**OSJNBa0079B15.8 (Proteasome assembly chaperone 2) in Oryza sativa**

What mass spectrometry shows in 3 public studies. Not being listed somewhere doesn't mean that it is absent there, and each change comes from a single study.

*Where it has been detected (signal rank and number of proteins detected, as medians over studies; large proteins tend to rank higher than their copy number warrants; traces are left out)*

seedling [rank 1700 of 4200 (1 study)]
leaf [rank 3600 of 7700 (2 studies, 2600 to 4600)]
seed [rank 3600 of 6000 (1 study)]

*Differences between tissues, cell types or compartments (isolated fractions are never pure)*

Oryza sativa; seed vs leaf: 1.8× lower (n=3)